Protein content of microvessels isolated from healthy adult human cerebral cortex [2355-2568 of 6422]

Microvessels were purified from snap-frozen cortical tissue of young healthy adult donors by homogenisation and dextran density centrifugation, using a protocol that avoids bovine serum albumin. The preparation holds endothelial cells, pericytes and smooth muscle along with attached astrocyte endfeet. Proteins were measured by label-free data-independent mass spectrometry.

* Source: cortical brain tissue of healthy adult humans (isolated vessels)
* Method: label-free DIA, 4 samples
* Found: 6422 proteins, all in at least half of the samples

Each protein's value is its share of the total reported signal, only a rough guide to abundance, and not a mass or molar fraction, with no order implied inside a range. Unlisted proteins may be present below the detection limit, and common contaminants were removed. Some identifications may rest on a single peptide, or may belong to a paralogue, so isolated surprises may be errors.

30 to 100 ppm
Gene,Protein id,Description
ABCB6,Q9NP58,ATP-binding cassette sub-family B member 6
ABI1,Q8IZP0,Abl interactor 1
ABI2,Q9NYB9,Abl interactor 2
ACBD5,Q5T8D3,Acyl-CoA-binding domain-containing protein 5
ADAM15,Q13444,Disintegrin and metalloproteinase domain-containing protein 15
ADO,Q96SZ5,2-aminoethanethiol dioxygenase
ALDH1B1,P30837,"Aldehyde dehydrogenase X, mitochondrial"
ANAPC7,Q9UJX3,Anaphase-promoting complex subunit 7
APPL2,Q8NEU8,DCC-interacting protein 13-beta
ARFGAP1,Q8N6T3,ADP-ribosylation factor GTPase-activating protein 1
ARHGEF7,Q14155,Rho guanine nucleotide exchange factor 7
ARL6IP6,Q8N6S5,ADP-ribosylation factor-like protein 6-interacting protein 6
ARMC1,Q9NVT9,Armadillo repeat-containing protein 1
ARMC8,Q8IUR7,Armadillo repeat-containing protein 8
ATP8A1,Q9Y2Q0,Phospholipid-transporting ATPase IA
C11orf54,Q9H0W9,Ester hydrolase C11orf54
C1QA,P02745,Complement C1q subcomponent subunit A
C4B,P0C0L5,Complement C4-B
C4BPB,P20851,C4b-binding protein beta chain
CD163,Q86VB7,Scavenger receptor cysteine-rich type 1 protein M130
CD2AP,Q9Y5K6,CD2-associated protein
CDC23,Q9UJX2,Cell division cycle protein 23 homolog
CDC42EP1,Q00587,Cdc42 effector protein 1
CHD4,Q14839,Chromodomain-helicase-DNA-binding protein 4
CKM,P06732,Creatine kinase M-type
CLCC1,Q96S66,Chloride channel CLIC-like protein 1
CLCN6,P51797,H(+)/Cl(-) exchange transporter 6
CLDND1,Q9NY35,Claudin domain-containing protein 1
CLPB,Q9H078,Mitochondrial disaggregase
CNOT1,A5YKK6,CCR4-NOT transcription complex subunit 1
COPE,O14579,Coatomer subunit epsilon
COPS4,Q9BT78,COP9 signalosome complex subunit 4
CPNE1,Q99829,Copine-1
CPPED1,Q9BRF8,Serine/threonine-protein phosphatase CPPED1
CRKL,P46109,Crk-like protein
CRTAC1,Q9NQ79,Cartilage acidic protein 1
CTNNBL1,Q8WYA6,Beta-catenin-like protein 1
CTNND2,Q9UQB3,Catenin delta-2
CYTH1,Q15438,Cytohesin-1
DBNL,Q9UJU6,Drebrin-like protein
DDHD2,O94830,Triacylglycerol hydrolase DDHD2
DDX18,Q9NVP1,ATP-dependent RNA helicase DDX18
DEGS1,O15121,Sphingolipid delta(4)-desaturase DES1
DGAT1,O75907,Diacylglycerol O-acyltransferase 1
DIPK1B,Q5VUD6,Divergent protein kinase domain 1B
DLG4,P78352,Disks large homolog 4
DNAJC8,O75937,DnaJ homolog subfamily C member 8
DNASE1L1,P49184,Deoxyribonuclease-1-like 1
DSC2,Q02487,Desmocollin-2
DYNLRB1,Q9NP97,Dynein light chain roadblock-type 1
EFEMP2,O95967,EGF-containing fibulin-like extracellular matrix protein 2
EFHD2,Q96C19,EF-hand domain-containing protein D2
EML3,Q32P44,Echinoderm microtubule-associated protein-like 3
EPB41,P11171,Protein 4.1
EPS8,Q12929,Epidermal growth factor receptor kinase substrate 8
ERMN,Q8TAM6,Ermin
EXOC7,Q9UPT5,Exocyst complex component 7
EXOG,Q9Y2C4,"Nuclease EXOG, mitochondrial"
FBXL18,Q96ME1,F-box/LRR-repeat protein 18
FKBP8,Q14318,Peptidyl-prolyl cis-trans isomerase FKBP8
FLNC,Q14315,Filamin-C
FNDC3A,Q9Y2H6,Fibronectin type-III domain-containing protein 3A
GBA2,Q9HCG7,Non-lysosomal glucosylceramidase
GC,P02774,Vitamin D-binding protein
GCDH,Q92947,"Glutaryl-CoA dehydrogenase, mitochondrial"
GK,P32189,Glycerol kinase
GM2A,P17900,Ganglioside GM2 activator
GNB5,O14775,Guanine nucleotide-binding protein subunit beta-5
GNG11,P61952,Guanine nucleotide-binding protein G(I)/G(S)/G(O) subunit gamma-11
GOLIM4,O00461,Golgi integral membrane protein 4
GPRC5C,Q9NQ84,G-protein coupled receptor family C group 5 member C
GPS1,Q13098,COP9 signalosome complex subunit 1
GSS,P48637,Glutathione synthetase
H1-5,P16401,Histone H1.5
HEPACAM,Q14CZ8,Hepatic and glial cell adhesion molecule
HMG20A,Q9NP66,High mobility group protein 20A
HRC,P23327,Sarcoplasmic reticulum histidine-rich calcium-binding protein
HSPA13,P48723,Heat shock 70 kDa protein 13
HTRA1,Q92743,Serine protease HTRA1
IFIT1,P09914,Antiviral innate immune response effector IFIT1
IMPA1,P29218,Inositol monophosphatase 1
INTS11,Q5TA45,Integrator complex subunit 11
ISCA2,Q86U28,"Iron-sulfur cluster assembly 2 homolog, mitochondrial"
ITGA4,P13612,Integrin alpha-4
ITIH2,P19823,Inter-alpha-trypsin inhibitor heavy chain H2
ITSN1,Q15811,Intersectin-1
JCAD,Q9P266,Junctional cadherin 5-associated protein
LGI3,Q8N145,Leucine-rich repeat LGI family member 3
LITAF,Q99732,Lipopolysaccharide-induced tumor necrosis factor-alpha factor
LMCD1,Q9NZU5,LIM and cysteine-rich domains protein 1
LRRC32,Q14392,Transforming growth factor beta activator LRRC32
LRRFIP2,Q9Y608,Leucine-rich repeat flightless-interacting protein 2
LYN,P07948,Tyrosine-protein kinase Lyn
MANF,P55145,Mesencephalic astrocyte-derived neurotrophic factor
MAP7D2,Q96T17,MAP7 domain-containing protein 2
MAPK10,P53779,Mitogen-activated protein kinase 10
MFN2,O95140,Mitofusin-2
MLC1,Q15049,Membrane protein MLC1
MNDA,P41218,Myeloid cell nuclear differentiation antigen
MORF4L1,Q9UBU8,Mortality factor 4-like protein 1
MPHOSPH8,Q99549,M-phase phosphoprotein 8
MPP2,Q14168,MAGUK p55 subfamily member 2
MRPL37,Q9BZE1,Large ribosomal subunit protein mL37
MTHFD1,P11586,"C-1-tetrahydrofolate synthase, cytoplasmic"
MTOR,P42345,Serine/threonine-protein kinase mTOR
MTREX,P42285,Exosome RNA helicase MTR4
MYH11,P35749,Myosin-11
MYO1D,O94832,Unconventional myosin-Id
NAAA,Q02083,N-acylethanolamine-hydrolyzing acid amidase
NAT10,Q9H0A0,RNA cytidine acetyltransferase
NDUFAF2,Q8N183,NADH dehydrogenase [ubiquinone] 1 alpha subcomplex assembly factor 2
NELFCD,Q8IXH7,Negative elongation factor C/D
NHLRC2,Q8NBF2,NHL repeat-containing protein 2
NHP2,Q9NX24,H/ACA ribonucleoprotein complex subunit 2
NIP7,Q9Y221,60S ribosome subunit biogenesis protein NIP7 homolog
NOSTRIN,Q8IVI9,Nostrin
NR2F1,P10589,COUP transcription factor 1
NRXN1,Q9ULB1,Neurexin-1
NT5C2,P49902,Cytosolic purine 5'-nucleotidase
NUP50,Q9UKX7,Nuclear pore complex protein Nup50
NXF1,Q9UBU9,Nuclear RNA export factor 1
OLFM1,Q99784,Noelin
OS9,Q13438,Protein OS-9
OXSR1,O95747,Serine/threonine-protein kinase OSR1
PALD1,Q9ULE6,Paladin
PAPLN,O95428,Papilin
PCK2,Q16822,"Phosphoenolpyruvate carboxykinase [GTP], mitochondrial"
PDE2A,O00408,"cGMP-dependent 3',5'-cyclic phosphodiesterase"
PDK2,Q15119,"[Pyruvate dehydrogenase (acetyl-transferring)] kinase isozyme 2, mitochondrial"
PDLIM2,Q96JY6,PDZ and LIM domain protein 2
PHIP,Q8WWQ0,PH-interacting protein
PITPNA,Q00169,Phosphatidylinositol transfer protein alpha isoform
PLCB4,Q15147,"1-phosphatidylinositol 4,5-bisphosphate phosphodiesterase beta-4"
PLCG1,P19174,"1-phosphatidylinositol 4,5-bisphosphate phosphodiesterase gamma-1"
PPIE,Q9UNP9,Peptidyl-prolyl cis-trans isomerase E
PPP1R7,Q15435,Protein phosphatase 1 regulatory subunit 7
PREP,P48147,Prolyl endopeptidase
PROS1,P07225,Vitamin K-dependent protein S
RBM10,P98175,RNA-binding protein 10
RBM15B,Q8NDT2,Putative RNA-binding protein 15B
RBM17,Q96I25,Splicing factor 45
RBM3,P98179,RNA-binding protein 3
RBM39,Q14498,RNA-binding protein 39
RFC3,P40938,Replication factor C subunit 3
RHOT2,Q8IXI1,Mitochondrial Rho GTPase 2
RPLP1,P05386,Large ribosomal subunit protein P1
RPS15,P62841,Small ribosomal subunit protein uS19
RRAGC,Q9HB90,Ras-related GTP-binding protein C
RRP9,O43818,U3 small nucleolar RNA-interacting protein 2
RTN4IP1,Q8WWV3,"NAD(P)H oxidoreductase RTN4IP1, mitochondrial"
S100A6,P06703,Protein S100-A6
S1PR3,Q99500,Sphingosine 1-phosphate receptor 3
SBDS,Q9Y3A5,Ribosome maturation protein SBDS
SCAMP5,Q8TAC9,Secretory carrier-associated membrane protein 5
SCD,O00767,Stearoyl-CoA desaturase
SCN2B,O60939,Sodium channel regulatory subunit beta-2
SCPEP1,Q9HB40,Retinoid-inducible serine carboxypeptidase
SDF2L1,Q9HCN8,Stromal cell-derived factor 2-like protein 1
SEC61A2,Q9H9S3,Protein transport protein Sec61 subunit alpha isoform 2
SEPTIN10,Q9P0V9,Septin-10
SERPINB7,O75635,Serpin B7
SGCE,O43556,Epsilon-sarcoglycan
SH3GLB1,Q9Y371,Endophilin-B1
SLC19A3,Q9BZV2,Thiamine transporter 2
SLC22A3,O75751,Solute carrier family 22 member 3
SLC24A2,Q9UI40,Sodium/potassium/calcium exchanger 2
SLC30A7,Q8NEW0,Zinc transporter 7
SLC33A1,O00400,Acetyl-coenzyme A transporter 1
SLC4A10,Q6U841,Sodium-driven chloride bicarbonate exchanger
SLC4A3,P48751,Anion exchange protein 3
SNX5,Q9Y5X3,Sorting nexin-5
SPATA20,Q8TB22,Spermatogenesis-associated protein 20
SPOCK2,Q92563,Testican-2
SRP54,P61011,Signal recognition particle subunit SRP54
SRP9,P49458,Signal recognition particle 9 kDa protein
STAB1,Q9NY15,Stabilin-1
STAT3,P40763,Signal transducer and activator of transcription 3
STAT5B,P51692,Signal transducer and activator of transcription 5B
STAU1,O95793,Double-stranded RNA-binding protein Staufen homolog 1
STRAP,Q9Y3F4,Serine-threonine kinase receptor-associated protein
STUM,Q69YW2,Protein stum homolog
STX2,P32856,Syntaxin-2
SUPV3L1,Q8IYB8,"ATP-dependent RNA helicase SUPV3L1, mitochondrial"
SYMPK,Q92797,Symplekin
TARS1,P26639,"Threonine--tRNA ligase 1, cytoplasmic"
TBC1D4,O60343,TBC1 domain family member 4
THEM6,Q8WUY1,Protein THEM6
THOC5,Q13769,THO complex subunit 5
TIMM22,Q9Y584,Mitochondrial import inner membrane translocase subunit Tim22
TMEM19,Q96HH6,Transmembrane protein 19
TMEM87A,Q8NBN3,Transmembrane protein 87A
TMEM87B,Q96K49,Transmembrane protein 87B
TMOD3,Q9NYL9,Tropomodulin-3
TNIK,Q9UKE5,TRAF2 and NCK-interacting protein kinase
TPPP3,Q9BW30,Tubulin polymerization-promoting protein family member 3
TRMT10C,Q7L0Y3,tRNA methyltransferase 10 homolog C
TSN,Q15631,Translin
UBA2,Q9UBT2,SUMO-activating enzyme subunit 2
UBE2J1,Q9Y385,Ubiquitin-conjugating enzyme E2 J1
UBQLN2,Q9UHD9,Ubiquilin-2
UGDH,O60701,UDP-glucose 6-dehydrogenase
UMPS,P11172,Uridine 5'-monophosphate synthase
USO1,O60763,General vesicular transport factor p115
UTP4,Q969X6,U3 small nucleolar RNA-associated protein 4 homolog
VKORC1L1,Q8N0U8,Vitamin K epoxide reductase complex subunit 1-like protein 1
VPS11,Q9H270,Vacuolar protein sorting-associated protein 11 homolog
VPS13A,Q96RL7,Intermembrane lipid transfer protein VPS13A
VPS26B,Q4G0F5,Vacuolar protein sorting-associated protein 26B
VPS52,Q8N1B4,Vacuolar protein sorting-associated protein 52 homolog
VPS53,Q5VIR6,Vacuolar protein sorting-associated protein 53 homolog
WDR5,P61964,WD repeat-containing protein 5
XPO1,O14980,Exportin-1
YBX3,P16989,Y-box-binding protein 3
ZNF326,Q5BKZ1,DBIRD complex subunit ZNF326